Proteins in an extracellular vesicle fraction from human blood plasma (rows 1–405 of 811)

Extracellular vesicles were isolated from the plasma of adult women in a multiple sclerosis biomarker study by differential ultracentrifugation. The pellet consisted mostly of larger vesicles (microvesicles) and was digested by SP3 and analysed by label-free data-independent acquisition. Ultracentrifuged plasma vesicle pellets also collect soluble proteins and lipoproteins that sediment with them.

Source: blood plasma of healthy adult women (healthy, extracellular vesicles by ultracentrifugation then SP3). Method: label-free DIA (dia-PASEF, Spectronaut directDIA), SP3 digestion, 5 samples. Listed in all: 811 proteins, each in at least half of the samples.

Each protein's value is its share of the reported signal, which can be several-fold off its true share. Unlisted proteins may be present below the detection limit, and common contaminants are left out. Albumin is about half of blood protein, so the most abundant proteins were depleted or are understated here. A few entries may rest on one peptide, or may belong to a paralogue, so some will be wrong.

• ALB (Albumin) [65000 ppm]
• TF (Serotransferrin) [60000 ppm]
• APOA1 (Apolipoprotein A-I) [47000 ppm]
• FGB (Fibrinogen beta chain) [38000 ppm]
• P0DOX5 (Immunoglobulin gamma-1 heavy chain) [35000 ppm]
• IGHG2 (Immunoglobulin heavy constant gamma 2) [33000 ppm]
• HP (Haptoglobin) [31000 ppm]
• P0DOX7 (Immunoglobulin kappa light chain) [29000 ppm]
• C3 (Complement C3) [28000 ppm]
• P0DOX6 (Immunoglobulin mu heavy chain) [28000 ppm]
• P0DOX8 (Immunoglobulin lambda-1 light chain) [27000 ppm]
• P0DOX2 (Immunoglobulin alpha-2 heavy chain) [25000 ppm]
• HPX (Hemopexin) [23000 ppm]
• A2M (Alpha-2-macroglobulin) [23000 ppm]
• IGHA1 (Immunoglobulin heavy constant alpha 1) [18000 ppm]
• FGG (Fibrinogen gamma chain) [18000 ppm]
• IGLC2 (Immunoglobulin lambda constant 2) [15000 ppm]
• SERPINA1 (Alpha-1-antitrypsin) [12000 ppm]
• IGHM (Immunoglobulin heavy constant mu) [12000 ppm]
• FGA (Fibrinogen alpha chain) [11000 ppm]
• KNG1 (Kininogen-1) [11000 ppm]
• CP (Ceruloplasmin) [11000 ppm]
• ORM1 (Alpha-1-acid glycoprotein 1) [9400 ppm]
• IGLC7 (Immunoglobulin lambda constant 7) [8900 ppm]
• C4A (Complement C4-A) [8700 ppm]
• FCN3 (Ficolin-3) [8100 ppm]
• IGHG3 (Immunoglobulin heavy constant gamma 3) [8000 ppm]
• AGT (Angiotensinogen) [7700 ppm]
• ITIH2 (Inter-alpha-trypsin inhibitor heavy chain H2) [7600 ppm]
• APOA4 (Apolipoprotein A-IV) [7200 ppm]
• IGHV1-2 (Immunoglobulin heavy variable 1-2) [7100 ppm]
• VTN (Vitronectin) [7000 ppm]
• SERPINA3 (Alpha-1-antichymotrypsin) [6800 ppm]
• IGKV3-20 (Immunoglobulin kappa variable 3-20) [6600 ppm]
• IGKV3D-11/IGKV3-11 (Immunoglobulin kappa variable 3D-11) [6500 ppm]
• APOB (Apolipoprotein B-100) [6500 ppm]
• SERPING1 (Plasma protease C1 inhibitor) [6400 ppm]
• SERPINC1 (Antithrombin-III) [5900 ppm]
• AMBP (Protein AMBP) [5800 ppm]
• TTR (Transthyretin) [5800 ppm]
• AHSG (Alpha-2-HS-glycoprotein) [5800 ppm]
• IGKV3D-20 (Immunoglobulin kappa variable 3D-20) [5500 ppm]
• IGKV4-1 (Immunoglobulin kappa variable 4-1) [5500 ppm]
• APOH (Beta-2-glycoprotein 1) [5100 ppm]
• IGKV3-15 (Immunoglobulin kappa variable 3-15) [4700 ppm]
• IGHV3-30/IGHV3-30-5 (Immunoglobulin heavy variable 3-30) [4700 ppm]
• CD5L (CD5 antigen-like) [4600 ppm]
• ORM2 (Alpha-1-acid glycoprotein 2) [4500 ppm]
• GC (Vitamin D-binding protein) [4300 ppm]
• F2 (Prothrombin) [4300 ppm]
• C4BPA (C4b-binding protein alpha chain) [4200 ppm]
• CLU (Clusterin) [4200 ppm]
• HBB (Hemoglobin subunit beta) [3900 ppm]
• A1BG (Alpha-1B-glycoprotein) [3800 ppm]
• PLG (Plasminogen) [3800 ppm]
• APOE (Apolipoprotein E) [3700 ppm]
• IGHV3-7 (Immunoglobulin heavy variable 3-7) [3700 ppm]
• PON1 (Serum paraoxonase/arylesterase 1) [3600 ppm]
• IGLV1-47 (Immunoglobulin lambda variable 1-47) [3300 ppm]
• CFB (Complement factor B) [3300 ppm]
• SERPINF2 (Alpha-2-antiplasmin) [3300 ppm]
• ITIH1 (Inter-alpha-trypsin inhibitor heavy chain H1) [3300 ppm]
• AZGP1 (Zinc-alpha-2-glycoprotein) [3100 ppm]
• JCHAIN (Immunoglobulin J chain) [3000 ppm]
• SERPIND1 (Heparin cofactor 2) [2900 ppm]
• IGHV5-51 (Immunoglobulin heavy variable 5-51) [2800 ppm]
• IGHV3-20 (Immunoglobulin heavy variable 3-20) [2800 ppm]
• SLC4A1 (Band 3 anion transport protein) [2700 ppm]
• CFH (Complement factor H) [2600 ppm]
• IGKC (Immunoglobulin kappa constant) [2600 ppm]
• FN1 (Fibronectin) [2500 ppm]
• C9 (Complement component C9) [2500 ppm]
• ITIH4 (Inter-alpha-trypsin inhibitor heavy chain H4) [2500 ppm]
• IGKV3D-15 (Immunoglobulin kappa variable 3D-15) [2400 ppm]
• APOD (Apolipoprotein D) [2400 ppm]
• IGKV2D-29 (Immunoglobulin kappa variable 2D-29) [2300 ppm]
• IGHV1-69 (Immunoglobulin heavy variable 1-69) [2300 ppm]
• IGHG4 (Immunoglobulin heavy constant gamma 4) [2200 ppm]
• ACTB (Actin, cytoplasmic 1) [2100 ppm]
• IGHV4-34 (Immunoglobulin heavy variable 4-34) [2000 ppm]
• LPA (Apolipoprotein(a)) [2000 ppm]
• RBP4 (Retinol-binding protein 4) [2000 ppm]
• APOC3 (Apolipoprotein C-III) [2000 ppm]
• C1QB (Complement C1q subcomponent subunit B) [2000 ppm]
• IGHV3-72 (Immunoglobulin heavy variable 3-72) [2000 ppm]
• HRG (Histidine-rich glycoprotein) [2000 ppm]
• IGHV3-35 (Probable non-functional immunoglobulin heavy variable 3-35) [1800 ppm]
• GSN (Gelsolin) [1800 ppm]
• LRG1 (Leucine-rich alpha-2-glycoprotein) [1700 ppm]
• C1QA (Complement C1q subcomponent subunit A) [1700 ppm]
• C1QC (Complement C1q subcomponent subunit C) [1600 ppm]
• CFHR3 (Complement factor H-related protein 3) [1600 ppm]
• UGT8 (2-hydroxyacylsphingosine 1-beta-galactosyltransferase) [1600 ppm]
• AFM (Afamin) [1600 ppm]
• APCS (Serum amyloid P-component) [1500 ppm]
• IGLV3-25 (Immunoglobulin lambda variable 3-25) [1500 ppm]
• P0DOX4 (Immunoglobulin epsilon heavy chain) [1500 ppm]
• C5 (Complement C5) [1400 ppm]
• APOC1 (Apolipoprotein C-I) [1400 ppm]
• SAA4 (Serum amyloid A-4 protein) [1300 ppm]
• PROS1 (Vitamin K-dependent protein S) [1300 ppm]
• HBA1 (Hemoglobin subunit alpha) [1200 ppm]
• IGLV1-40 (Immunoglobulin lambda variable 1-40) [1100 ppm]
• CFHR1 (Complement factor H-related protein 1) [1100 ppm]
• APOM (Apolipoprotein M) [960 ppm]
• SERPINA6 (Corticosteroid-binding globulin) [890 ppm]
• BNC2 (Zinc finger protein basonuclin-2) [880 ppm]
• APOL1 (Apolipoprotein L1) [870 ppm]
• IGHV3-9/IGHV3-43D (Immunoglobulin heavy variable 3-9) [870 ppm]
• IGLV3-9 (Immunoglobulin lambda variable 3-9) [870 ppm]
• IGKV2D-24/IGKV2-24 (Probable non-functional immunoglobulin kappa variable 2D-24) [850 ppm]
• IGLV3-10 (Immunoglobulin lambda variable 3-10) [850 ppm]
• C4B (Complement C4-B) [850 ppm]
• C8G (Complement component C8 gamma chain) [830 ppm]
• IGHV3-73 (Immunoglobulin heavy variable 3-73) [830 ppm]
• CFI (Complement factor I) [820 ppm]
• IGHV3-49 (Immunoglobulin heavy variable 3-49) [820 ppm]
• IGFALS (Insulin-like growth factor-binding protein complex acid labile subunit) [820 ppm]
• SERPINF1 (Pigment epithelium-derived factor) [790 ppm]
• ITGA2B (Integrin alpha-IIb) [780 ppm]
• KLKB1 (Plasma kallikrein) [770 ppm]
• F12 (Coagulation factor XII) [770 ppm]
• SLC2A1 (Solute carrier family 2, facilitated glucose transporter member 1) [730 ppm]
• IGHV6-1 (Immunoglobulin heavy variable 6-1) [730 ppm]
• IGLV1-44 (Immunoglobulin lambda variable 1-44) [710 ppm]
• LUM (Lumican) [700 ppm]
• IGLV3-19 (Immunoglobulin lambda variable 3-19) [680 ppm]
• PGLYRP2 (N-acetylmuramoyl-L-alanine amidase) [680 ppm]
• ANK1 (Ankyrin-1) [680 ppm]
• C7 (Complement component C7) [670 ppm]
• IGHV3-64D (Immunoglobulin heavy variable 3-64D) [650 ppm]
• PRDX2 (Peroxiredoxin-2) [640 ppm]
• SERPINA4 (Kallistatin) [640 ppm]
• IGLV8-61 (Immunoglobulin lambda variable 8-61) [640 ppm]
• HABP2 (Factor VII-activating protease) [630 ppm]
• C6 (Complement component C6) [620 ppm]
• LBP (Lipopolysaccharide-binding protein) [620 ppm]
• C1S (Complement C1s subcomponent) [610 ppm]
• C1R (Complement C1r subcomponent) [600 ppm]
• CLEC3B (Tetranectin) [600 ppm]
• IGLV7-43 (Immunoglobulin lambda variable 7-43) [590 ppm]
• ITIH3 (Inter-alpha-trypsin inhibitor heavy chain H3) [570 ppm]
• PF4V1 (Platelet factor 4 variant) [560 ppm]
• C8B (Complement component C8 beta chain) [550 ppm]
• HPR (Haptoglobin-related protein) [550 ppm]
• STOM (Stomatin) [540 ppm]
• P0DOX3 (Immunoglobulin delta heavy chain) [530 ppm]
• CAT (Catalase) [520 ppm]
• PF4 (Platelet factor 4) [520 ppm]
• IGHD (Immunoglobulin heavy constant delta) [510 ppm]
• ACTA2/ACTG2 (Actin, aortic smooth muscle) [500 ppm]
• C2 (Complement C2) [500 ppm]
• CPN2 (Carboxypeptidase N subunit 2) [500 ppm]
• LGALS3BP (Galectin-3-binding protein) [490 ppm]
• IGHV3-38 (Probable non-functional immunoglobulin heavy variable 3-38) [480 ppm]
• SERPINA7 (Thyroxine-binding globulin) [470 ppm]
• C8A (Complement component C8 alpha chain) [470 ppm]
• ARPC3 (Actin-related protein 2/3 complex subunit 3) [460 ppm]
• CA1 (Carbonic anhydrase 1) [450 ppm]
• F5 (Coagulation factor V) [440 ppm]
• UBE2O ((E3-independent) E2 ubiquitin-conjugating enzyme) [440 ppm]
• PZP (Pregnancy zone protein) [430 ppm]
• SELENOP (Selenoprotein P) [420 ppm]
• RHAG (Ammonium transporter Rh type A) [420 ppm]
• PPBP (Platelet basic protein) [410 ppm]
• IGLV2-14 (Immunoglobulin lambda variable 2-14) [400 ppm]
• IGHV3-43 (Immunoglobulin heavy variable 3-43) [400 ppm]
• FBLN1 (Fibulin-1) [400 ppm]
• PNPLA8 (Calcium-independent phospholipase A2-gamma) [390 ppm]
• IGLV2-18 (Immunoglobulin lambda variable 2-18) [390 ppm]
• IGHV3-64 (Immunoglobulin heavy variable 3-64) [390 ppm]
• CPB2 (Carboxypeptidase B2) [370 ppm]
• IGHV3-13 (Immunoglobulin heavy variable 3-13) [370 ppm]
• IGKV1-17 (Immunoglobulin kappa variable 1-17) [360 ppm]
• SPTB (Spectrin beta chain, erythrocytic) [360 ppm]
• IGHV4-4 (Immunoglobulin heavy variable 4-4) [360 ppm]
• RAP1B (Ras-related protein Rap-1b) [360 ppm]
• GPX3 (Glutathione peroxidase 3) [330 ppm]
• IGKJ1 (Immunoglobulin kappa joining 1) [320 ppm]
• IGLV2-8 (Immunoglobulin lambda variable 2-8) [320 ppm]
• IGFBP3 (Insulin-like growth factor-binding protein 3) [320 ppm]
• RAC1 (Ras-related C3 botulinum toxin substrate 1) [310 ppm]
• IGKV1D-33/IGKV1-33 (Immunoglobulin kappa variable 1D-33) [310 ppm]
• FERMT3 (Fermitin family homolog 3) [300 ppm]
• F10 (Coagulation factor X) [300 ppm]
• FLNA (Filamin-A) [300 ppm]
• IGLV1-51 (Immunoglobulin lambda variable 1-51) [300 ppm]
• IGKV1-16 (Immunoglobulin kappa variable 1-16) [290 ppm]
• IGHV1-45 (Immunoglobulin heavy variable 1-45) [290 ppm]
• FETUB (Fetuin-B) [280 ppm]
• GNAI2 (Guanine nucleotide-binding protein G(i) subunit alpha-2) [280 ppm]
• RHOC (Rho-related GTP-binding protein RhoC) [270 ppm]
• IGLV3-21 (Immunoglobulin lambda variable 3-21) [270 ppm]
• CFHR2 (Complement factor H-related protein 2) [270 ppm]
• EPB42 (Protein 4.2) [270 ppm]
• IGHV3-15 (Immunoglobulin heavy variable 3-15) [260 ppm]
• MASP1 (Mannan-binding lectin serine protease 1) [260 ppm]
• GP1BA (Platelet glycoprotein Ib alpha chain) [260 ppm]
• APOC4 (Apolipoprotein C-IV) [260 ppm]
• SPTA1 (Spectrin alpha chain, erythrocytic 1) [260 ppm]
• MGP (Matrix Gla protein) [250 ppm]
• GPLD1 (Phosphatidylinositol-glycan-specific phospholipase D) [250 ppm]
• F13B (Coagulation factor XIII B chain) [250 ppm]
• F9 (Coagulation factor IX) [250 ppm]
• SHBG (Sex hormone-binding globulin) [250 ppm]
• LCAT (Phosphatidylcholine-sterol acyltransferase) [250 ppm]
• TPM4 (Tropomyosin alpha-4 chain) [240 ppm]
• MYL12B/MYL12A (Myosin regulatory light chain 12B) [240 ppm]
• THBS1 (Thrombospondin-1) [240 ppm]
• ITGB3 (Integrin beta-3) [240 ppm]
• HSP90B1 (Endoplasmin) [240 ppm]
• SPP2 (Secreted phosphoprotein 24) [240 ppm]
• IGKV2-28/IGKV2D-28 (Immunoglobulin kappa variable 2-28) [230 ppm]
• ECM1 (Extracellular matrix protein 1) [230 ppm]
• GAPDH (Glyceraldehyde-3-phosphate dehydrogenase) [230 ppm]
• GP1BB (Platelet glycoprotein Ib beta chain) [220 ppm]
• IGLV7-46 (Immunoglobulin lambda variable 7-46) [220 ppm]
• TUBA1B (Tubulin alpha-1B chain) [220 ppm]
• BCHE (Cholinesterase) [220 ppm]
• PRDX1 (Peroxiredoxin-1) [210 ppm]
• IGHV1-3 (Immunoglobulin heavy variable 1-3) [210 ppm]
• SERPINA5 (Plasma serine protease inhibitor) [210 ppm]
• EZR (Ezrin) [200 ppm]
• CLINT1 (Clathrin interactor 1) [200 ppm]
• EFEMP1 (EGF-containing fibulin-like extracellular matrix protein 1) [200 ppm]
• PROC (Vitamin K-dependent protein C) [200 ppm]
• F13A1 (Coagulation factor XIII A chain) [190 ppm]
• ATRN (Attractin) [190 ppm]
• HGFAC (Hepatocyte growth factor activator serine protease) [190 ppm]
• EPB41 (Protein 4.1) [180 ppm]
• IGKV1D-16 (Immunoglobulin kappa variable 1D-16) [180 ppm]
• IGHV3-38-3 (Probable non-functional immunoglobulin heavy variable 3-38-3) [180 ppm]
• IGKV2-40/IGKV2D-40 (Immunoglobulin kappa variable 2-40) [180 ppm]
• CFP (Properdin) [180 ppm]
• TGFBI (Transforming growth factor-beta-induced protein ig-h3) [180 ppm]
• PFN1 (Profilin-1) [180 ppm]
• CPN1 (Carboxypeptidase N catalytic chain) [170 ppm]
• TLN1 (Talin-1) [170 ppm]
• IGLV3-27 (Immunoglobulin lambda variable 3-27) [170 ppm]
• IGKV6-21 (Immunoglobulin kappa variable 6-21) [170 ppm]
• MASP2 (Mannan-binding lectin serine protease 2) [170 ppm]
• PLTP (Phospholipid transfer protein) [170 ppm]
• ADIPOQ (Adiponectin) [170 ppm]
• IGKV1-39/IGKV1D-39 (Immunoglobulin kappa variable 1-39) [170 ppm]
• C1RL (Complement C1r subcomponent-like protein) [170 ppm]
• IGHV3-74 (Immunoglobulin heavy variable 3-74) [170 ppm]
• ARHGAP4 (Rho GTPase-activating protein 4) [170 ppm]
• YWHAB (14-3-3 protein beta/alpha) [160 ppm]
• ARPC4 (Actin-related protein 2/3 complex subunit 4) [160 ppm]
• HLA-A (HLA class I histocompatibility antigen, A alpha chain) [160 ppm]
• IGLV2-11 (Immunoglobulin lambda variable 2-11) [160 ppm]
• RAB1B (Ras-related protein Rab-1B) [150 ppm]
• QSOX1 (Sulfhydryl oxidase 1) [150 ppm]
• PRG4 (Proteoglycan 4) [150 ppm]
• IGHV2-26 (Immunoglobulin heavy variable 2-26) [150 ppm]
• ABCA1 (Phospholipid-transporting ATPase ABCA1) [140 ppm]
• SPTBN1 (Spectrin beta chain, non-erythrocytic 1) [140 ppm]
• GAPDHS (Glyceraldehyde-3-phosphate dehydrogenase, testis-specific) [140 ppm]
• CD14 (Monocyte differentiation antigen CD14) [140 ppm]
• BTD (Biotinidase) [140 ppm]
• IGKV1-8 (Immunoglobulin kappa variable 1-8) [140 ppm]
• SELL (L-selectin) [140 ppm]
• MYH14 (Myosin-14) [140 ppm]
• SERPINA10 (Protein Z-dependent protease inhibitor) [140 ppm]
• VCP (Transitional endoplasmic reticulum ATPase) [130 ppm]
• IGKV1-5 (Immunoglobulin kappa variable 1-5) [130 ppm]
• APOA2 (Apolipoprotein A-II) [130 ppm]
• ARPC1B (Actin-related protein 2/3 complex subunit 1B) [130 ppm]
• IGLV4-69 (Immunoglobulin lambda variable 4-69) [130 ppm]
• IGKV1-12/IGKV1D-12 (Immunoglobulin kappa variable 1-12) [130 ppm]
• IGLV5-45 (Immunoglobulin lambda variable 5-45) [130 ppm]
• IGKV1-27 (Immunoglobulin kappa variable 1-27) [130 ppm]
• PIGR (Polymeric immunoglobulin receptor) [130 ppm]
• C4BPB (C4b-binding protein beta chain) [120 ppm]
• HSPA1A/HSPA1B (Heat shock 70 kDa protein 1A) [120 ppm]
• ITGAL (Integrin alpha-L) [120 ppm]
• LTF (Lactotransferrin) [120 ppm]
• PTPRA (Receptor-type tyrosine-protein phosphatase alpha) [120 ppm]
• ALAD (Delta-aminolevulinic acid dehydratase) [120 ppm]
• RAB35 (Ras-related protein Rab-35) [120 ppm]
• PANX2 (Pannexin-2) [120 ppm]
• TUBB1 (Tubulin beta-1 chain) [120 ppm]
• YWHAZ (14-3-3 protein zeta/delta) [120 ppm]
• MSN (Moesin) [120 ppm]
• TUBB4B (Tubulin beta-4B chain) [120 ppm]
• LYZ (Lysozyme C) [110 ppm]
• IGF2 (Insulin-like growth factor 2) [110 ppm]
• SRGN (Serglycin) [110 ppm]
• MBL2 (Mannose-binding protein C) [110 ppm]
• DEFA1/DEFA3 (Neutrophil defensin 1) [110 ppm]
• HBD (Hemoglobin subunit delta) [110 ppm]
• SEPTIN9 (Septin-9) [110 ppm]
• APOF (Apolipoprotein F) [110 ppm]
• CRTAC1 (Cartilage acidic protein 1) [110 ppm]
• IGLV9-49 (Immunoglobulin lambda variable 9-49) [110 ppm]
• ADD1 (Alpha-adducin) [110 ppm]
• ALDOA (Fructose-bisphosphate aldolase A) [110 ppm]
• ADD2 (Beta-adducin) [110 ppm]
• HYI (Putative hydroxypyruvate isomerase) [110 ppm]
• CFL1 (Cofilin-1) [110 ppm]
• LIMS1 (LIM and senescent cell antigen-like-containing domain protein 1) [100 ppm]
• IGHV5-10-1 (Immunoglobulin heavy variable 5-10-1) [100 ppm]
• CDH5 (Cadherin-5) [100 ppm]
• CCNK (Cyclin-K) [100 ppm]
• DMTN (Dematin) [100 ppm]
• ARF3/ARF1 (ADP-ribosylation factor 3) [99 ppm]
• PPIA (Peptidyl-prolyl cis-trans isomerase A) [99 ppm]
• IGHV4-28 (Immunoglobulin heavy variable 4-28) [98 ppm]
• MYL9 (Myosin regulatory light polypeptide 9) [98 ppm]
• LCP1 (Plastin-2) [97 ppm]
• IGLV6-57 (Immunoglobulin lambda variable 6-57) [96 ppm]
• IGKV6D-21 (Immunoglobulin kappa variable 6D-21) [96 ppm]
• CD44 (CD44 antigen) [93 ppm]
• GRIP1 (Glutamate receptor-interacting protein 1) [93 ppm]
• UBB/UBC/RPS27A/… (Polyubiquitin-B) [91 ppm]
• VCL (Vinculin) [91 ppm]
• RAP1A (Ras-related protein Rap-1A) [89 ppm]
• CD36 (Platelet glycoprotein 4) [89 ppm]
• CFD (Complement factor D) [89 ppm]
• RHCE/RHD (Blood group Rh(CE) polypeptide) [88 ppm]
• CNDP1 (Beta-Ala-His dipeptidase) [88 ppm]
• B2M (Beta-2-microglobulin) [88 ppm]
• PRKAR1A (cAMP-dependent protein kinase type I-alpha regulatory subunit) [88 ppm]
• IGLV2-23 (Immunoglobulin lambda variable 2-23) [87 ppm]
• CD9 (CD9 antigen) [87 ppm]
• LRRC71 (Leucine-rich repeat-containing protein 71) [87 ppm]
• ILK (Scaffold protein ILK) [87 ppm]
• GNB2 (Guanine nucleotide-binding protein G(I)/G(S)/G(T) subunit beta-2) [86 ppm]
• CFHR4 (Complement factor H-related protein 4) [86 ppm]
• PKM (Pyruvate kinase PKM) [85 ppm]
• CST3 (Cystatin-C) [85 ppm]
• CLIC1 (Chloride intracellular channel protein 1) [84 ppm]
• DCST1 (E3 ubiquitin-protein ligase DCST1) [83 ppm]
• GSTP1 (Glutathione S-transferase P) [82 ppm]
• DBH (Dopamine beta-hydroxylase) [82 ppm]
• HSPA8 (Heat shock cognate 71 kDa protein) [81 ppm]
• RAB8A (Ras-related protein Rab-8A) [81 ppm]
• CRP (C-reactive protein) [79 ppm]
• RAC2 (Ras-related C3 botulinum toxin substrate 2) [78 ppm]
• CRISP3 (Cysteine-rich secretory protein 3) [78 ppm]
• IGLV1-36 (Immunoglobulin lambda variable 1-36) [78 ppm]
• LDHB (L-lactate dehydrogenase B chain) [77 ppm]
• FBLN5 (Fibulin-5) [77 ppm]
• BLMH (Bleomycin hydrolase) [77 ppm]
• CAPZA2 (F-actin-capping protein subunit alpha-2) [75 ppm]
• MYL6 (Myosin light polypeptide 6) [75 ppm]
• PSMB4 (Proteasome subunit beta type-4) [75 ppm]
• FCGBP (IgGFc-binding protein) [72 ppm]
• TNXB (Tenascin-X) [72 ppm]
• LAMP2 (Lysosome-associated membrane glycoprotein 2) [70 ppm]
• RAB6A (Ras-related protein Rab-6A) [70 ppm]
• PSMB6 (Proteasome subunit beta type-6) [69 ppm]
• ARPC5 (Actin-related protein 2/3 complex subunit 5) [69 ppm]
• PLEK (Pleckstrin) [68 ppm]
• RADX (RPA-related protein RADX) [68 ppm]
• GNAQ (Guanine nucleotide-binding protein G(q) subunit alpha) [68 ppm]
• APMAP (Adipocyte plasma membrane-associated protein) [67 ppm]
• MST1 (Hepatocyte growth factor-like protein) [67 ppm]
• CETP (Cholesteryl ester transfer protein) [66 ppm]
• ACTR3 (Actin-related protein 3) [66 ppm]
• COLEC11 (Collectin-11) [65 ppm]
• S100A9 (Protein S100-A9) [65 ppm]
• RAB27B (Ras-related protein Rab-27B) [65 ppm]
• MPP1 (55 kDa erythrocyte membrane protein) [65 ppm]
• CAP1 (Adenylyl cyclase-associated protein 1) [65 ppm]
• LMTK2 (Serine/threonine-protein kinase LMTK2) [64 ppm]
• TMSB4X (Thymosin beta-4) [64 ppm]
• TUBB3 (Tubulin beta-3 chain) [63 ppm]
• PARVB (Beta-parvin) [63 ppm]
• CFHR5 (Complement factor H-related protein 5) [63 ppm]
• PSMA6 (Proteasome subunit alpha type-6) [63 ppm]
• TPM3 (Tropomyosin alpha-3 chain) [62 ppm]
• PSMA1 (Proteasome subunit alpha type-1) [62 ppm]
• MAN1A1 (Mannosyl-oligosaccharide 1,2-alpha-mannosidase IA) [62 ppm]
• ITGA6 (Integrin alpha-6) [60 ppm]
• VWF (von Willebrand factor) [60 ppm]
• PSMB1 (Proteasome subunit beta type-1) [60 ppm]
• LDHA (L-lactate dehydrogenase A chain) [59 ppm]
• TFRC (Transferrin receptor protein 1) [59 ppm]
• PSMA3 (Proteasome subunit alpha type-3) [58 ppm]
• TMOD3 (Tropomodulin-3) [58 ppm]
• TAGLN2 (Transgelin-2) [57 ppm]
• F11R (Junctional adhesion molecule A) [56 ppm]
• LYVE1 (Lymphatic vessel endothelial hyaluronic acid receptor 1) [56 ppm]
• GNB1 (Guanine nucleotide-binding protein G(I)/G(S)/G(T) subunit beta-1) [55 ppm]
• PSMA7 (Proteasome subunit alpha type-7) [55 ppm]
• ITGB1 (Integrin beta-1) [55 ppm]
• GSR (Glutathione reductase, mitochondrial) [55 ppm]
• ZBTB18 (Zinc finger and BTB domain-containing protein 18) [55 ppm]
• RAB5C (Ras-related protein Rab-5C) [55 ppm]
• CD47 (Leukocyte surface antigen CD47) [55 ppm]
• CHL1 (Neural cell adhesion molecule L1-like protein) [54 ppm]
• IGKV1D-13/IGKV1-13 (Immunoglobulin kappa variable 1D-13) [54 ppm]
• CAPZB (F-actin-capping protein subunit beta) [53 ppm]
• PCBP2 (Poly(rC)-binding protein 2) [53 ppm]
• PSMA4 (Proteasome subunit alpha type-4) [53 ppm]
• P4HB (Protein disulfide-isomerase) [53 ppm]
• ATP5F1B (ATP synthase F(1) complex subunit beta, mitochondrial) [53 ppm]
• PCYOX1 (Prenylcysteine oxidase 1) [53 ppm]
• FLOT1 (Flotillin-1) [53 ppm]
• PRDX6 (Peroxiredoxin-6) [52 ppm]
• HLA-B (HLA class I histocompatibility antigen, B alpha chain) [52 ppm]
• YES1 (Tyrosine-protein kinase Yes) [52 ppm]
• WDR1 (WD repeat-containing protein 1) [52 ppm]
• MYADM (Myeloid-associated differentiation marker) [51 ppm]

The top of the list is dominated by abundant soluble plasma proteins such as albumin, serotransferrin, apolipoprotein A-I, immunoglobulins and fibrinogen. This shows that the preparation is an enriched but impure vesicle fraction. Intracellular proteins typical of vesicle cargo appear at lower levels, among them proteasome subunits, the chaperonin subunit CCT5, dynamin-2 and syntaxin-binding protein 2.